Tb927.1.2750 (Uncharacterized protein), Trypanosoma brucei

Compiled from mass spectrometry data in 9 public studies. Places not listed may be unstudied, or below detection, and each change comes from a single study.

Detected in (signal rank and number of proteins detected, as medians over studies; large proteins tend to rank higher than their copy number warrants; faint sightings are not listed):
  bloodstream form | no. 640 of 3900 (1 study)
  cultured cells | no. 770 of 3500 (7 studies, 510 to 940)
  bloodstream-form parasites (Trypanosoma brucei brucei with Mus musculus) | no. 3400 of 5300 (1 study)